**TG 16:0_16:0_16:2**

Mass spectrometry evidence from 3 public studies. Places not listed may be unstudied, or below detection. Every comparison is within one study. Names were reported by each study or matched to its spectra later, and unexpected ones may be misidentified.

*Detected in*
subcutaneous adipose tissue (Homo sapiens)	1 study
visceral adipose tissue (Homo sapiens)	1 study
blood plasma (Homo sapiens)	1 study
lung (Mus musculus)	1 study
lung (Mus musculus with Mycobacterium tuberculosis)	1 study

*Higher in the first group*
obese vs lean, subcutaneous depot [subcutaneous white adipose tissue pools from humans]: 1.6× (n=3)

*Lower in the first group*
12 weeks after Mycobacterium tuberculosis infection vs uninfected [lung of adult female BALB/c mice]: 1.7× (n=5)